**Proteome of an Apc-null, Kras G12D mouse colon epithelial cell line [1-223 of 4684]**

This is a cultured colon epithelial cell line from C57BL/6 mice that lacks both copies of Apc and carries one Kras allele with the oncogenic G12D mutation. Loss of Apc switches on Wnt signalling, and with mutant KRAS this models an early colorectal adenoma. The line also stably expresses Cas9 and BFP because it was the parent for editing Kras to other mutant alleles. Cells were grown in RPMI with fetal bovine serum and lysed whole in SDS buffer for label-free proteomics.

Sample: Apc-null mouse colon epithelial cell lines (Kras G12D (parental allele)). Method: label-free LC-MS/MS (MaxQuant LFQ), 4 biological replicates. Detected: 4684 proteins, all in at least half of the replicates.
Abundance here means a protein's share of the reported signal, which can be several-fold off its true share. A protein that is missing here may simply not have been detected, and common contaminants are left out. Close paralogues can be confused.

| gene | description | abundance (%) |
| --- | --- | --- |
| Anxa1 | Annexin A1 | 1.7 |
| H4c1 | Histone H4 | 1.6 |
| Flna | Filamin-A | 1.5 |
| Pkm | Pyruvate kinase PKM | 1.3 |
| Eno1 | Alpha-enolase | 1.2 |
| Hsp90ab1 | Heat shock protein HSP 90-beta | 0.97 |
| Anxa2 | Annexin A2 | 0.96 |
| Gapdh | Glyceraldehyde-3-phosphate dehydrogenase | 0.93 |
| Eef2 | Elongation factor 2 | 0.88 |
| Eef1a1 | Elongation factor 1-alpha 1 | 0.88 |
| Ppia | Peptidyl-prolyl cis-trans isomerase A | 0.86 |
| Krt18 | Keratin, type I cytoskeletal 18 | 0.86 |
| Plec | Plectin | 0.85 |
| Hspa8 | Heat shock cognate 71 kDa protein | 0.82 |
| Krt7 | Keratin, type II cytoskeletal 7 | 0.79 |
| Myh9 | Myosin-9 | 0.77 |
| Krt8 | Keratin, type II cytoskeletal 8 | 0.69 |
| Pgk1 | Phosphoglycerate kinase 1 | 0.67 |
| Krt19 | Keratin, type I cytoskeletal 19 | 0.65 |
| Lgals1 | Galectin-1 | 0.64 |
| Cfl1 | Cofilin-1 | 0.61 |
| Anxa3 | Annexin A3 | 0.53 |
| Flnb | Filamin-B | 0.53 |
| Vcp | Transitional endoplasmic reticulum ATPase | 0.52 |
| Hspd1 | 60 kDa heat shock protein, mitochondrial | 0.51 |
| Eef1g | Elongation factor 1-gamma | 0.49 |
| Hsp90aa1 | Heat shock protein HSP 90-alpha | 0.48 |
| Fn1 | Fibronectin | 0.46 |
| Msn | Moesin | 0.45 |
| Ncl | Nucleolin | 0.45 |
| Lmna | Prelamin-A/C | 0.44 |
| Ywhaz | 14-3-3 protein zeta/delta | 0.42 |
| Mdh2 | Malate dehydrogenase, mitochondrial | 0.4 |
| Hspa5 | Endoplasmic reticulum chaperone BiP | 0.39 |
| Fasn | Fatty acid synthase | 0.38 |
| Rplp2 | Large ribosomal subunit protein P2 | 0.37 |
| Hist1h2bp/H2bc12/H2bc3/… | Histone H2B type 1-P | 0.36 |
| Cltc | Clathrin heavy chain 1 | 0.36 |
| Tubb5 | Tubulin beta-5 chain | 0.36 |
| Aldoa | Fructose-bisphosphate aldolase A | 0.35 |
| Ywhae | 14-3-3 protein epsilon | 0.35 |
| Hnrnpk | Heterogeneous nuclear ribonucleoprotein K | 0.35 |
| Rpsa | Small ribosomal subunit protein uS2 | 0.35 |
| Ldha | L-lactate dehydrogenase A chain | 0.35 |
| Npm1 | Nucleophosmin | 0.35 |
| Rplp0 | Large ribosomal subunit protein uL10 | 0.34 |
| Uba1 | Ubiquitin-like modifier-activating enzyme 1 | 0.33 |
| Prdx1 | Peroxiredoxin-1 | 0.33 |
| Pdia3 | Protein disulfide-isomerase A3 | 0.31 |
| Anxa5 | Annexin A5 | 0.3 |
| Tagln2 | Transgelin-2 | 0.3 |
| Phgdh | D-3-phosphoglycerate dehydrogenase | 0.3 |
| Arhgdia | Rho GDP-dissociation inhibitor 1 | 0.3 |
| S100a6 | Protein S100-A6 | 0.29 |
| Myof | Myoferlin | 0.29 |
| Atp5f1b | ATP synthase F(1) complex catalytic subunit beta, mitochondrial | 0.28 |
| Atp5f1a | ATP synthase F(1) complex subunit alpha, mitochondrial | 0.28 |
| Rack1 | Small ribosomal subunit protein RACK1 | 0.27 |
| Prdx2 | Peroxiredoxin-2 | 0.27 |
| Stip1 | Stress-induced-phosphoprotein 1 | 0.27 |
| Dync1h1 | Cytoplasmic dynein 1 heavy chain 1 | 0.27 |
| Rpl4 | Large ribosomal subunit protein uL4 | 0.26 |
| Hsp90b1 | Endoplasmin | 0.26 |
| Rps3 | Small ribosomal subunit protein uS3 | 0.26 |
| Hnrnpa2b1 | Heterogeneous nuclear ribonucleoproteins A2/B1 | 0.26 |
| Iqgap1 | Ras GTPase-activating-like protein IQGAP1 | 0.25 |
| Cct2 | T-complex protein 1 subunit beta | 0.25 |
| Sptan1 | Spectrin alpha chain, non-erythrocytic 1 | 0.25 |
| Eef1d | Elongation factor 1-delta | 0.24 |
| Rpl7a | Large ribosomal subunit protein eL8 | 0.24 |
| Rpl6 | Large ribosomal subunit protein eL6 | 0.24 |
| Rpl7 | Large ribosomal subunit protein uL30 | 0.24 |
| Pgam1 | Phosphoglycerate mutase 1 | 0.24 |
| Mybbp1a | Myb-binding protein 1A | 0.24 |
| Cct8 | T-complex protein 1 subunit theta | 0.23 |
| Cct4 | T-complex protein 1 subunit delta | 0.23 |
| Tcp1 | T-complex protein 1 subunit alpha | 0.23 |
| Calr | Calreticulin | 0.23 |
| H1-5 | Histone H1.5 | 0.22 |
| Rps18 | Small ribosomal subunit protein uS13 | 0.22 |
| Hspa9 | Stress-70 protein, mitochondrial | 0.22 |
| Rplp1 | Large ribosomal subunit protein P1 | 0.22 |
| Actn1 | Alpha-actinin-1 | 0.22 |
| Tln1 | Talin-1 | 0.22 |
| Kpnb1 | Importin subunit beta-1 | 0.21 |
| Pabpc1 | Polyadenylate-binding protein 1 | 0.21 |
| Pebp1 | Phosphatidylethanolamine-binding protein 1 | 0.21 |
| Cct6a | T-complex protein 1 subunit zeta | 0.21 |
| Ran | GTP-binding nuclear protein Ran | 0.21 |
| Hnrnpu | Heterogeneous nuclear ribonucleoprotein U | 0.21 |
| H1-4 | Histone H1.4 | 0.21 |
| Gmds | GDP-mannose 4,6 dehydratase | 0.2 |
| Clic1 | Chloride intracellular channel protein 1 | 0.2 |
| Cct3 | T-complex protein 1 subunit gamma | 0.2 |
| Rps8 | Small ribosomal subunit protein eS8 | 0.2 |
| Myl6 | Myosin light polypeptide 6 | 0.2 |
| Cct5 | T-complex protein 1 subunit epsilon | 0.19 |
| Tpi1 | Triosephosphate isomerase | 0.19 |
| Cap1 | Adenylyl cyclase-associated protein 1 | 0.19 |
| Anxa6 | Annexin A6 | 0.19 |
| Sptbn1 | Spectrin beta chain, non-erythrocytic 1 | 0.19 |
| Rps7 | Small ribosomal subunit protein eS7 | 0.19 |
| Ywhah | 14-3-3 protein eta | 0.18 |
| Rps2 | Small ribosomal subunit protein uS5 | 0.18 |
| Txn | Thioredoxin | 0.18 |
| Tpm4 | Tropomyosin alpha-4 chain | 0.18 |
| Hspa4 | Heat shock 70 kDa protein 4 | 0.18 |
| Actn4 | Alpha-actinin-4 | 0.18 |
| Vars1 | Valine--tRNA ligase | 0.18 |
| Rps13 | Small ribosomal subunit protein uS15 | 0.18 |
| Flnc | Filamin-C | 0.18 |
| Ywhag | 14-3-3 protein gamma | 0.18 |
| P4hb | Protein disulfide-isomerase | 0.17 |
| Ptbp1 | Polypyrimidine tract-binding protein 1 | 0.17 |
| Set | Protein SET | 0.17 |
| Rpl3 | Large ribosomal subunit protein uL3 | 0.17 |
| Eef1b | Elongation factor 1-beta | 0.17 |
| Nme2 | Nucleoside diphosphate kinase B | 0.17 |
| Rps11 | Small ribosomal subunit protein uS17 | 0.17 |
| Rps9 | Small ribosomal subunit protein uS4 | 0.17 |
| Rpl18 | Large ribosomal subunit protein eL18 | 0.17 |
| Vdac1 | Non-selective voltage-gated ion channel VDAC1 | 0.16 |
| Rps4x | Small ribosomal subunit protein eS4 | 0.16 |
| Lrrc59 | Leucine-rich repeat-containing protein 59 | 0.16 |
| Ywhaq | 14-3-3 protein theta | 0.16 |
| Hnrnpa3 | Heterogeneous nuclear ribonucleoprotein A3 | 0.16 |
| Cse1l | Exportin-2 | 0.15 |
| Eif2s3x/Eif2s3y | Eukaryotic translation initiation factor 2 subunit 3, X-linked | 0.15 |
| Ddx21 | Nucleolar RNA helicase 2 | 0.15 |
| Got2 | Aspartate aminotransferase, mitochondrial | 0.15 |
| Ctnna1 | Catenin alpha-1 | 0.15 |
| Rps3a | Small ribosomal subunit protein eS1 | 0.15 |
| Atic | Bifunctional purine biosynthesis protein ATIC | 0.14 |
| Tkt | Transketolase | 0.14 |
| Itgb1 | Integrin beta-1 | 0.14 |
| Wdr1 | WD repeat-containing protein 1 | 0.14 |
| Eif3a | Eukaryotic translation initiation factor 3 subunit A | 0.14 |
| Ahcy | Adenosylhomocysteinase | 0.14 |
| Syncrip | Heterogeneous nuclear ribonucleoprotein Q | 0.14 |
| Rpl12 | Large ribosomal subunit protein uL11 | 0.14 |
| Ddx5 | Probable ATP-dependent RNA helicase DDX5 | 0.14 |
| Eif4a1 | Eukaryotic initiation factor 4A-I | 0.13 |
| Gdi2 | Rab GDP dissociation inhibitor beta | 0.13 |
| Rps19 | Small ribosomal subunit protein eS19 | 0.13 |
| Rps16 | Small ribosomal subunit protein uS9 | 0.13 |
| Paics | Bifunctional phosphoribosylaminoimidazole carboxylase/phosphoribosylaminoimidazole succinocarboxamide synthetase | 0.13 |
| Rpl22 | Large ribosomal subunit protein eL22 | 0.13 |
| Rpl23 | Large ribosomal subunit protein uL14 | 0.13 |
| Myh10 | Myosin-10 | 0.13 |
| Slc25a3 | Solute carrier family 25 member 3 | 0.13 |
| Serpinb6 | Serpin B6 | 0.13 |
| Rpl5 | Large ribosomal subunit protein uL18 | 0.13 |
| Eif4g1 | Eukaryotic translation initiation factor 4 gamma 1 | 0.13 |
| Rps14 | Small ribosomal subunit protein uS11 | 0.13 |
| Pls3 | Plastin-3 | 0.13 |
| Tmsb10 | Thymosin beta-10 | 0.13 |
| Rps6 | Small ribosomal subunit protein eS6 | 0.13 |
| Slc25a5 | ADP/ATP translocase 2 | 0.12 |
| Ezr | Ezrin | 0.12 |
| Cct7 | T-complex protein 1 subunit eta | 0.12 |
| Cad | Multifunctional protein CAD | 0.12 |
| Gart | Trifunctional purine biosynthetic protein adenosine-3 | 0.12 |
| Rpl27 | Large ribosomal subunit protein eL27 | 0.12 |
| Eif3b | Eukaryotic translation initiation factor 3 subunit B | 0.12 |
| Aars1 | Alanine--tRNA ligase, cytoplasmic | 0.12 |
| Pdia6 | Protein disulfide-isomerase A6 | 0.12 |
| Hspe1 | 10 kDa heat shock protein, mitochondrial | 0.12 |
| Rpl13 | Large ribosomal subunit protein eL13 | 0.12 |
| Psmd2 | 26S proteasome non-ATPase regulatory subunit 2 | 0.12 |
| Fscn1 | Fascin | 0.11 |
| Vcl | Vinculin | 0.11 |
| Rpl23a | Large ribosomal subunit protein uL23 | 0.11 |
| Rpl8 | Large ribosomal subunit protein uL2 | 0.11 |
| Ybx1 | Y-box-binding protein 1 | 0.11 |
| Rpl10a | Large ribosomal subunit protein uL1 | 0.11 |
| Pfn1 | Profilin-1 | 0.11 |
| Rnh1 | Ribonuclease inhibitor | 0.11 |
| Impdh2 | Inosine-5'-monophosphate dehydrogenase 2 | 0.11 |
| Gsn | Gelsolin | 0.11 |
| Ranbp1 | Ran-specific GTPase-activating protein | 0.11 |
| Hsph1 | Heat shock protein 105 kDa | 0.11 |
| Hnrnpa1 | Heterogeneous nuclear ribonucleoprotein A1 | 0.11 |
| Ywhab | 14-3-3 protein beta/alpha | 0.11 |
| Vdac3 | Non-selective voltage-gated ion channel VDAC3 | 0.11 |
| Rbm3 | RNA-binding protein 3 | 0.11 |
| Pa2g4 | Proliferation-associated protein 2G4 | 0.11 |
| Top2a | DNA topoisomerase 2-alpha | 0.11 |
| Prdx4 | Peroxiredoxin-4 | 0.11 |
| Ctnnb1 | Catenin beta-1 | 0.1 |
| Rps25 | Small ribosomal subunit protein eS25 | 0.1 |
| Kars1 | Lysine--tRNA ligase | 0.1 |
| H1-3 | Histone H1.3 | 0.1 |
| Ppp2r1a | Serine/threonine-protein phosphatase 2A 65 kDa regulatory subunit A alpha isoform | 0.1 |
| Pgd | 6-phosphogluconate dehydrogenase, decarboxylating | 0.1 |
| Gcn1 | Stalled ribosome sensor GCN1 | 0.1 |
| Aprt | Adenine phosphoribosyltransferase | 0.099 |
| Psat1 | Phosphoserine aminotransferase | 0.099 |
| Upf1 | Regulator of nonsense transcripts 1 | 0.098 |
| Rars1 | Arginine--tRNA ligase, cytoplasmic | 0.098 |
| Mtap | S-methyl-5'-thioadenosine phosphorylase | 0.098 |
| Rangap1 | Ran GTPase-activating protein 1 | 0.098 |
| Eprs1 | Bifunctional glutamate/proline--tRNA ligase | 0.098 |
| Aco2 | Aconitate hydratase, mitochondrial | 0.098 |
| Hnrnpab | Heterogeneous nuclear ribonucleoprotein A/B | 0.098 |
| Ctnnd1 | Catenin delta-1 | 0.097 |
| Rtn4 | Reticulon-4 | 0.096 |
| Actg1 | Actin, cytoplasmic 2 | 0.095 |
| Rps5 | Small ribosomal subunit protein uS7 | 0.095 |
| Ugdh | UDP-glucose 6-dehydrogenase | 0.095 |
| Sod1 | Superoxide dismutase [Cu-Zn] | 0.095 |
| Rsl1d1 | Ribosomal L1 domain-containing protein 1 | 0.094 |
| Septin2 | Septin-2 | 0.094 |
| Eif4h | Eukaryotic translation initiation factor 4H | 0.094 |
| Canx | Calnexin | 0.094 |
| Map4 | Microtubule-associated protein 4 | 0.093 |
| Rpl17 | Large ribosomal subunit protein uL22 | 0.093 |
| Lmnb1 | Lamin-B1 | 0.093 |
| Rps17 | Small ribosomal subunit protein eS17 | 0.093 |
| Cand1 | Cullin-associated NEDD8-dissociated protein 1 | 0.092 |
| Tpt1 | Translationally-controlled tumor protein | 0.092 |
| Dhx9 | ATP-dependent RNA helicase A | 0.091 |
| Kpna2 | Importin subunit alpha-1 | 0.09 |
| Actb | Actin, cytoplasmic 1 | 0.09 |

Simple-epithelium keratins K8, K18 and K19 rank high, as expected of intestinal epithelial cells, along with keratin 7, which normal colon epithelium usually lacks; annexins A1 and A2, filamins, glycolytic enzymes and translation factors are also prominent. Fibronectin and galectin-1 are also abundant, which is common in cultured lines. Fatty acid synthase is among the most abundant metabolic enzymes.